## Staphylococcus aureus SAUSA300_1070 Acetyltransferase, GNAT family

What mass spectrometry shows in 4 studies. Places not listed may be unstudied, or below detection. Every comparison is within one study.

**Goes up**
6 h vs 3 h of growth — cells of Staphylococcus aureus USA300 LAC grown in TSB — 3x (n=4)
16 h vs 3 h of growth — cells of Staphylococcus aureus USA300 LAC grown in TSB — 5.8x (n=4)
16 h vs 3 h of growth — secreted proteins from Staphylococcus aureus USA300 LAC cultures grown in TSB — 3.9x (n=4)

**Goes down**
500 µM 2,2-dipyridyl (6 h) vs untreated — Staphylococcus aureus USA300 LAC wild-type cells grown in TSB — 2x (n=3)

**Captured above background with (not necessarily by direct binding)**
PL10 probe enrichment vs DMSO — probe-labelled proteins enriched from live Staphylococcus aureus USA300 TnpdxS cells — 3x (n=3)
6 µM L15 probe vs DMSO — Staphylococcus aureus USA300 Lac (JE2) cells, UV-irradiated, biotin-clicked and streptavidin-enriched — 2x (n=4)